Whole-cell proteome of Candida albicans SC5314 yeast cells incubated with PBS

Candida albicans SC5314 yeast cells were grown in Sabouraud broth at 37°C and incubated with PBS. They serve as the untreated control for cells exposed to lectin-Fc(IgG2a) fusion proteins, in which wheat germ agglutinin (which binds chitin) or the β-glucan receptor Dectin-1 is joined to a mouse antibody Fc region. Whole yeast pellets were lysed in urea/thiourea, digested with trypsin and quantified label-free.

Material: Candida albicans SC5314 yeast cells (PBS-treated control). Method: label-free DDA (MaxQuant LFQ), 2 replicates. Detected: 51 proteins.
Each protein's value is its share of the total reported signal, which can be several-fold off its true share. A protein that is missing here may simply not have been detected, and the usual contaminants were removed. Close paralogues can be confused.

rank,gene,description,abundance (%)
1,ADH1,alcohol dehydrogenase,13
2,PGK1,Phosphoglycerate kinase,12
3,HSP70/SSA2,Heat shock protein HSP70,11
4,TEF2/TEF1,Elongation factor 1-alpha 2,8.6
5,ENO1,Enolase 1,7.7
6,CDC19,Pyruvate kinase,6.6
7,TDH3,Glyceraldehyde-3-phosphate dehydrogenase,4.2
8,HSP90,Heat shock protein 90 homolog,4.2
9,SSB1,non-chaperonin molecular chaperone ATPase,2.5
10,ACT1,Actin,2.4
11,GPM1,Phosphoglycerate mutase,2.3
12,UBI3/UBI4,Ubiquitin-ribosomal protein eS31 fusion protein,2.1
13,EFT2,Elongation factor 2,1.6
14,KAR2,Endoplasmic reticulum chaperone BiP,1.3
15,MSI3,Heat shock protein homolog SSE1,1.3
16,GND1,"6-phosphogluconate dehydrogenase, decarboxylating",1.2
17,VMA2,V-type proton ATPase subunit B,1.2
18,SHM2,"Serine hydroxymethyltransferase, cytosolic",1.1
19,YTA6,AAA family ATPase,1.1
20,ATP2,ATP synthase subunit beta,1
21,PMA1,Plasma membrane ATPase,0.95
22,GSP1,GTP-binding nuclear protein,0.92
23,SAM2,S-adenosylmethionine synthase,0.82
24,TCP1,T-complex protein 1 subunit alpha,0.77
25,CEF3,Elongation factor 3,0.74
26,TFP1,V-type proton ATPase catalytic subunit A,0.72
27,RPS21B,Small ribosomal subunit protein eS21,0.63
28,CDC48,AAA family ATPase,0.62
29,ILV5,"Ketol-acid reductoisomerase, mitochondrial",0.59
30,PGI1,Glucose-6-phosphate isomerase,0.54
31,SAH1,Adenosylhomocysteinase,0.48
32,MET6,5-methyltetrahydropteroyltriglutamate--homocysteine methyltransferase,0.44
33,RPL19A,Large ribosomal subunit protein eL19,0.43
34,RPS13,Small ribosomal subunit protein uS15,0.42
35,HHF1,Histone H4,0.38
36,ADE17,Bifunctional phosphoribosylaminoimidazolecarboxamide formyltransferase/IMP cyclohydrolase,0.38
37,RPS9B,Small ribosomal subunit protein uS4,0.35
38,PIL1,Lipid-binding protein,0.34
39,CIT1,Citrate synthase,0.29
40,RPL2,Large ribosomal subunit protein uL2,0.27
41,PFK2,ATP-dependent 6-phosphofructokinase,0.24
42,RPS23A,Small ribosomal subunit protein uS12,0.23
43,PYC2,Pyruvate carboxylase,0.21
44,GAL10,Bifunctional UDP-glucose 4-epimerase/aldose 1-epimerase,0.16
45,FAS2,Fatty acid synthase subunit alpha,0.14
46,GLC7,Serine/threonine-protein phosphatase,0.14
47,TIF1,ATP-dependent RNA helicase eIF4A,0.11
48,URA2,Bifunctional carbamoylphosphate synthetase/aspartate transcarbamylase,0.082
49,PRE5,Proteasome core particle subunit alpha 6,0.075
50,CAALFM_CR09490WA,Uncharacterized protein,0.061
51,RPL3,Large ribosomal subunit protein uL3,0.00052

Glycolytic and fermentative enzymes lead the list, with alcohol dehydrogenase, phosphoglycerate kinase, enolase, pyruvate kinase, GAPDH and phosphoglycerate mutase alongside HSP70, HSP90 and translation elongation factors.